# Double-stranded RNA-specific adenosine deaminase (B7Z8Y3), Homo sapiens

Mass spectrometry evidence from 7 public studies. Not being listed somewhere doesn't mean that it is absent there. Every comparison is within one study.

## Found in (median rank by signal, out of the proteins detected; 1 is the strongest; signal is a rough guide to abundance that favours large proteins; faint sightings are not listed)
* kidney organoids: no. 780 of 4200 (1 study)
* colon: no. 1300 of 3500 (2 studies, 1200 to 1400)
* HMC3 cells: no. 2500 of 8200 (1 study)
* colon mucosa: no. 1800 of 3300 (1 study)
* pancreas: no. 1600 of 2600 (2 studies, 1600 to 1700)

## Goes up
* formalin-fixed paraffin-embedded tissue from colorectal cancer patients; primary colorectal cancer tumour vs normal colon tissue: 1.7-fold (n=16)
* formalin-fixed paraffin-embedded pancreas tissue from people; acinar cell carcinoma vs normal: 2.7-fold (n=9)
* formalin-fixed paraffin-embedded pancreas tissue from people; pancreatoblastoma vs normal: 1.6-fold (n=9)
* formalin-fixed paraffin-embedded pancreas tissue from people; pancreatic ductal adenocarcinoma vs normal: 2.2-fold (n=9)